Title: DNA polymerase epsilon subunit 3 (pole3), Danio rerio

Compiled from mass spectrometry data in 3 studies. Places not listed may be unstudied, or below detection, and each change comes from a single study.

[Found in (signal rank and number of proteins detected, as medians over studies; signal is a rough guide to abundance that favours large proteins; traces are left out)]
- PAC2 cells | #1500 of 6400 (1 study)
- larval trunk | #2800 of 5700 (1 study)
- sperm | #3200 of 4700 (1 study)

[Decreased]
- day 14 (stationary phase) vs day 8 (exponential phase) — zebrafish PAC2 embryonic cell line cultured cells — 1.5× (n=4)
- day 28 (late stationary phase) vs day 4 (early exponential phase) — zebrafish PAC2 embryonic cell line cultured cells — 2× (n=3)
- day 18 (early stationary phase) vs day 7 (mid-exponential phase) — zebrafish PAC2 embryonic cell line cultured cells — 2.2× (n=3)